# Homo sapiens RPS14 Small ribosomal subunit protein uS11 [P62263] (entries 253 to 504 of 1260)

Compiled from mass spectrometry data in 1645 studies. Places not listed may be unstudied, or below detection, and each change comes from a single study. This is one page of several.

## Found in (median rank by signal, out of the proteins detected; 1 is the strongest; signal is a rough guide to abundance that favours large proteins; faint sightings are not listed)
BJ-5ta cells: #300 of 6400 (1 study)
lentoid bodies: #340 of 8700 (1 study)
dentate gyrus: #260 of 4900 (1 study)
SH-SY5Y cells: #310 of 7100 (16 studies, middle half 150 to 500)
OECM-1 cells: #310 of 6700 (1 study)
A549 cells: #300 of 6200 (31 studies, middle half 130 to 660)
Caco-2 cells: #250 of 4500 (7 studies, 170 to 640)
LM3 cells: #280 of 5300 (1 study)
thyroid gland: #240 of 4000 (3 studies, 87 to 600)
JeKo-1 cells: #280 of 5500 (1 study)
spleen: #220 of 3200 (1 study)
SQ20B cells: #220 of 3200 (1 study)
HGEK-16 gingival keratinocytes (Homo sapiens with Aggregatibacter aphrophilus): #220 of 3300 (1 study)
HFE cells: #160 of 1700 (1 study)
stem cell-derived islets: #260 of 4700 (1 study)
stratum corneum: #230 of 3500 (1 study)
N/TERT keratinocytes: #270 of 4700 (1 study)
H9 embryonic stem cells: #260 of 4600 (1 study)
DKFZ-BT40 cells: #290 of 5600 (1 study)
pelvis bone marrow: #290 of 5500 (1 study)
U-87 MG cells: #280 of 5200 (4 studies, 170 to 340)
BJ fibroblasts: #200 of 2500 (1 study)
MKN45 cells: #190 of 2400 (1 study)
Merkel cell carcinoma xenograft tumor (Homo sapiens with Mus musculus): #410 of 11000 (1 study)
SW620 cells: #280 of 5000 (6 studies, 140 to 370)
U-937 cells: #280 of 4900 (7 studies, 100 to 1200)
keratinocytes: #260 of 4100 (6 studies, 120 to 380)
Expi293F cells: #230 of 3400 (1 study)
Kasumi-1 cells: #270 of 4500 (3 studies, 120 to 1100)
NUGC cells: #190 of 2200 (1 study)
dermal lymphatic endothelial cells: #270 of 4600 (1 study)
iPSC-derived endothelial cells: #330 of 6700 (1 study)
bone marrow mesenchymal stromal cells: #280 of 4800 (2 studies, 170 to 390)
induced hepatocytes: #310 of 5900 (1 study)
PLB-985 cells: #310 of 5900 (1 study)
fibroblasts: #310 of 5700 (6 studies, 120 to 2600)
P12-ICHIKAWA cells: #230 of 3300 (1 study)
VL-17A cells: #320 of 6100 (1 study)
HCT-15 cells: #310 of 5900 (2 studies, 110 to 510)
dermal fibroblasts: #300 of 5300 (10 studies, middle half 190 to 350)
anterior lens capsule: #300 of 5500 (1 study)
RPTEC/TERT1 cells: #240 of 3300 (2 studies, 200 to 270)
colon: #240 of 3500 (10 studies, middle half 160 to 320)
HEK293T cells (Homo sapiens with Human immunodeficiency virus 1): #120 of 800 (1 study)
differentiated SH-SY5Y cells: #150 of 1300 (1 study)
HGEK-16 gingival keratinocytes (Homo sapiens with Aggregatibacter aphrophilus with Aggregatibacter actinomycetemcomitans): #240 of 3300 (1 study)
MAST109 cells: #390 of 8700 (1 study)
bone marrow mesenchymal progenitor cells: #240 of 3500 (1 study)
endometrial organoids: #140 of 1100 (1 study)
IMR-32 cells: #240 of 3200 (1 study)
SK-N-BE(2) cells (Homo sapiens with Human alphaherpesvirus 3): #310 of 5600 (1 study)
UMRC-2 cells: #210 of 2400 (1 study)
alveolar type 2 epithelial cells: #210 of 2600 (1 study)
MIA PaCa-2 cells: #300 of 5100 (13 studies, middle half 210 to 500)
AGS cells: #310 of 5300 (3 studies, 120 to 460)
SK-N-SH cells (Homo sapiens with West Nile virus): #240 of 3200 (1 study)
OMM2.3 cells: #240 of 3300 (1 study)
adipose-derived stem cells: #240 of 3100 (1 study)
activated CD4+ T cells: #250 of 3400 (1 study)
OE19 cells: #240 of 3200 (1 study)
PC-3 cells: #330 of 5800 (10 studies, middle half 180 to 480)
WPMY-1 cells: #240 of 3100 (1 study)
HGEK-16 gingival keratinocytes (Homo sapiens with Aggregatibacter actinomycetemcomitans): #250 of 3300 (1 study)
SeAx cells: #250 of 3500 (1 study)
MDA-MB-231 cells: #280 of 4200 (39 studies, middle half 180 to 620)
SCC61 cells: #250 of 3300 (1 study)
colon submucosa/wall: #240 of 3000 (1 study)
CCRF-CEM cells: #260 of 3600 (1 study)
PEER cells: #250 of 3400 (1 study)
CHLA-266 cells: #230 of 2700 (1 study)
KM12SM cells: #360 of 6700 (1 study)
H1688 cells: #200 of 2200 (1 study)
TT cells: #400 of 8100 (1 study)
NCH82 cells: #220 of 2600 (1 study)
SaOS-2 cells: #330 of 5400 (2 studies, 260 to 390)
SD-1 cells: #340 of 5700 (1 study)
teratoma: #260 of 3400 (1 study)
cardiac fibroblasts: #250 of 3200 (2 studies, 210 to 290)
intracellular in epithelial cells (Pseudomonas aeruginosa with Homo sapiens): #290 of 4200 (1 study)
293T cells (Homo sapiens with Severe acute respiratory syndrome coronavirus 2): #390 of 7600 (1 study)
OV231 cells: #380 of 7200 (1 study)
Mast97 cells: #420 of 8700 (1 study)
induced neurons: #360 of 6400 (5 studies, 290 to 3200)
EOL-1 cells: #350 of 5900 (1 study)
MCF7 cells: #290 of 4100 (38 studies, middle half 150 to 540)
HPDE cells: #230 of 2500 (1 study)
colon organoids: #260 of 3300 (3 studies, 140 to 430)
U251 cells: #340 of 5400 (3 studies, 86 to 400)
breast tumor: #260 of 3200 (9 studies, middle half 190 to 430)
143B cells: #310 of 4500 (1 study)
RPE1 cells: #250 of 3000 (6 studies, 150 to 290)
293T cells: #340 of 5400 (2 studies, 280 to 390)
esophageal epithelium: #230 of 2500 (1 study)
pluripotent stem cells: #350 of 5600 (1 study)
Calu-3 cells: #400 of 7400 (2 studies, 65 to 730)
aortic endothelial cells: #360 of 6100 (2 studies, 120 to 600)
naive T cells: #340 of 5400 (1 study)
OV81.2 cells: #390 of 7200 (1 study)
SKM-1 cells: #360 of 6000 (1 study)
lung tumor: #320 of 4700 (5 studies, 160 to 1400)
medulloblastoma: #410 of 7700 (2 studies, 200 to 620)
cultured cancer cells: #430 of 8300 (1 study)
VCaP cells: #370 of 6300 (2 studies, 120 to 620)
SK-N-SH cells (Homo sapiens with Japanese encephalitis virus): #270 of 3200 (1 study)
OE33 cells: #320 of 4600 (2 studies, 250 to 390)
CD3+ T cells: #260 of 3100 (1 study)
ACHN cells: #280 of 3400 (1 study)
CD8+ T cells: #230 of 2400 (4 studies, 94 to 330)
SW1463 cells: #440 of 8600 (1 study)
THP-1 macrophages: #300 of 4000 (10 studies, middle half 230 to 450)
3D bone model: #280 of 3300 (1 study)
T47D cells: #320 of 4300 (8 studies, middle half 180 to 1600)
Huh7 cells (Homo sapiens with Poliovirus): #200 of 1800 (1 study)
Huh1 cells: #370 of 5900 (2 studies, 47 to 700)
MM6 cells: #370 of 5900 (1 study)
thymus: #270 of 3100 (1 study)
intestinal epithelial cell monolayers: #360 of 5500 (1 study)
A-498 cells: #360 of 5300 (2 studies, 290 to 420)
hepatic progenitor cells: #280 of 3400 (1 study)
germinal vesicle oocytes: #380 of 6000 (1 study)
thoracic aorta: #400 of 6800 (1 study)
SIG-M5 cells: #370 of 5800 (1 study)
MDA-MB-468 cells: #370 of 5600 (5 studies, 170 to 2000)
ACH-3P cells: #250 of 2600 (1 study)
NCI-H838 cells: #280 of 3100 (1 study)
SK-N-SH cells: #280 of 3300 (1 study)
HEL92.1.7 cells: #380 of 5800 (1 study)
granulosa cells: #320 of 4000 (4 studies, 110 to 380)
SU-DIPGXIII cells: #260 of 2600 (1 study)
KG-1a cells: #390 of 6000 (1 study)
WM-266-4 cells: #250 of 2500 (1 study)
cardiac organoids: #360 of 5200 (2 studies, 320 to 410)
HPB-ALL cells: #290 of 3200 (1 study)
T24 cells: #330 of 4400 (4 studies, 110 to 870)
conventional CD4+ T cells: #280 of 3000 (1 study)
iPSC-derived podocytes: #290 of 3400 (1 study)
A431/CCKBR cells: #300 of 3500 (1 study)
Huh-7 Lunet cells: #260 of 2700 (1 study)
kidney organoids: #320 of 3800 (2 studies, 260 to 370)
MDA-MB-435 cells: #230 of 2000 (1 study)
UT-7 cells: #390 of 5900 (1 study)
neural stem cell spheroids: #260 of 2600 (1 study)
SGBS preadipocytes: #260 of 2600 (1 study)
regulatory T cells: #290 of 3100 (1 study)
CHP-212 cells: #220 of 1900 (1 study)
induced regulatory T cells: #300 of 3500 (1 study)
C1R cells: #240 of 2200 (1 study)
KG-1 cells: #400 of 6000 (1 study)
Mono-Mac-6 cells: #400 of 6000 (1 study)
ECRF24 cells: #300 of 3300 (1 study)
cardiac microtissue: #300 of 3300 (1 study)
articular cartilage: #320 of 3800 (2 studies, 300 to 350)
THP-1 cells (Homo sapiens with Mycobacterium marinum): #290 of 3100 (1 study)
ReN-derived astrocytes: #250 of 2300 (1 study)
honeycomb cyst airway: #310 of 3500 (1 study)
SiHa cells (Homo sapiens with Human papillomavirus type 16): #330 of 3900 (1 study)
Ewing sarcoma cells: #450 of 7300 (1 study)
OVCAR-8 cells: #410 of 6000 (3 studies, 270 to 1600)
SW48 cells: #310 of 3400 (1 study)
BeWo b30 cells: #340 of 4000 (1 study)
skin tumor: #320 of 3500 (2 studies, 300 to 340)
PL-21 cells: #410 of 5700 (1 study)
AMO-1 cells: #340 of 3900 (2 studies, 330 to 340)
HSB-2 cells: #310 of 3300 (1 study)
MRC-5 cells: #320 of 3500 (3 studies, 260 to 1600)
macrophages: #330 of 3600 (2 studies, 300 to 360)
HPAF-II cells: #340 of 3800 (2 studies, 300 to 380)
92-1 cells: #300 of 2900 (1 study)
podocytes: #280 of 2700 (2 studies, 250 to 320)
SUIT-2 cells: #260 of 2300 (2 studies, 220 to 310)
intestinal organoid monolayers (Homo sapiens with microbial community): #440 of 6300 (1 study)
memory T cells: #410 of 5500 (1 study)
trophoblast stem cells: #400 of 5200 (2 studies, 57 to 740)
DKFZ-BT66 cells: #420 of 5700 (1 study)
pancreatic ductal adenocarcinoma cells: #210 of 1400 (1 study)
skull bone marrow: #370 of 4300 (1 study)
Caki-2 cells: #260 of 2100 (2 studies, 210 to 310)
NBL-S cells: #350 of 3900 (1 study)
RERF-LC-KJ cells: #320 of 3300 (1 study)
HEK293T cells (Homo sapiens with Severe acute respiratory syndrome coronavirus 2): #410 of 5200 (1 study)
endometrial stromal cells: #200 of 1300 (1 study)
meibomian gland carcinoma cells: #350 of 3800 (1 study)
tonsil: #340 of 3600 (2 studies, 130 to 560)
myoblasts: #300 of 2700 (2 studies, 290 to 300)
iPSC-derived cardiomyocytes: #390 of 4600 (8 studies, middle half 130 to 520)
iPSC-derived myoblasts: #430 of 5700 (1 study)
RS4;11 cells: #440 of 5800 (1 study)
pancreatic stroma: #260 of 2000 (1 study)
epithelial cells: #310 of 2900 (1 study)
myoblasts (Homo sapiens with Zika virus): #340 of 3300 (1 study)
kidney tubules: #410 of 5000 (1 study)
endometrium: #370 of 4000 (1 study)
epithelium overlying fibroblastic foci: #300 of 2500 (1 study)
PL45 cells: #300 of 2500 (1 study)
HaCaT cells: #280 of 2300 (10 studies, middle half 190 to 380)
cortical plate: #300 of 2600 (1 study)
HCC827 cells: #400 of 4500 (2 studies, 270 to 530)
monocyte-derived macrophages: #370 of 3900 (10 studies, middle half 140 to 590)
SET-2 cells: #460 of 5900 (1 study)
peripheral blood leukemia cells: #450 of 5600 (3 studies, 440 to 490)
cerebellar white matter: #180 of 890 (1 study)
monocytes: #320 of 2900 (4 studies, 150 to 430)
pancreatic islets: #420 of 4700 (3 studies, 210 to 500)
Caki-1 cells: #280 of 2200 (3 studies, 270 to 520)
peripheral blood AML blasts: #460 of 5500 (1 study)
glioblastoma tumor: #340 of 3100 (1 study)
OMM2.5 cells: #360 of 3400 (1 study)
MO3.13 cells: #270 of 2000 (3 studies, 260 to 520)
amnion: #280 of 2100 (1 study)
low-grade serous ovarian carcinoma cell lines: #460 of 5500 (1 study)
monocytes (Homo sapiens with Zika virus): #330 of 2800 (1 study)
patient-derived tumoroids: #500 of 6600 (1 study)
SNU-475 cells: #200 of 1000 (1 study)
cerebral organoids: #460 of 5400 (9 studies, middle half 130 to 520)
786-O cells: #250 of 1600 (3 studies, 130 to 600)
CD34+ bone marrow cells: #400 of 4100 (1 study)
NLF cells: #370 of 3600 (1 study)
AsPC-1 cells: #400 of 4000 (3 studies, 320 to 2200)
medial ganglionic eminence: #170 of 760 (1 study)
transplanted colon organoids: #430 of 4700 (1 study)
striatum: #180 of 840 (1 study)
ventricular zone: #320 of 2600 (1 study)
triple-negative breast cancer cells: #310 of 2300 (1 study)
dorsal subventricular zone: #180 of 770 (1 study)
ME-1 cells: #490 of 5800 (1 study)
articular chondrocytes: #410 of 4000 (2 studies, 360 to 460)
stem cell-derived cerebral organoids: #490 of 5600 (1 study)
breast cell lines: #320 of 2300 (1 study)
A549 cells (Homo sapiens with Severe acute respiratory syndrome coronavirus 2): #420 of 4100 (4 studies, 68 to 1600)
ileum: #400 of 3500 (1 study)
cerebellar cortex: #190 of 790 (1 study)
NUGC-4 cells: #320 of 2300 (1 study)
KM12 cells: #490 of 5500 (2 studies, 62 to 930)
NB4 cells: #470 of 4900 (2 studies, 340 to 600)
pluripotent stem cell-derived neurons: #430 of 4100 (1 study)
substantia nigra: #470 of 4800 (3 studies, 340 to 710)
lung: #380 of 3100 (11 studies, middle half 240 to 590)
SEM cells: #610 of 8100 (1 study)
astrocytes (Homo sapiens with Human immunodeficiency virus 1 with Severe acute respiratory syndrome coronavirus 2): #510 of 5600 (1 study)
monocyte-derived dendritic cells: #310 of 2100 (1 study)
UM-UC-3 cells: #440 of 4100 (2 studies, 210 to 660)
COR-L24 cells: #630 of 8500 (1 study)
ALL-SIL cells: #390 of 3300 (1 study)
SK-MEL-239 cells: #470 of 4700 (1 study)
small airway: #350 of 2600 (1 study)
KARPAS-45 cells: #400 of 3400 (1 study)
Ishikawa cells: #510 of 5400 (2 studies, 220 to 790)
epidermis: #300 of 1900 (5 studies, 190 to 590)
spinal cord: #200 of 820 (1 study)
vertebra bone marrow: #520 of 5400 (1 study)
myotubes: #350 of 2500 (3 studies, 240 to 360)
Huh7 cells (Homo sapiens with Severe acute respiratory syndrome coronavirus 2): #540 of 5900 (2 studies, 520 to 560)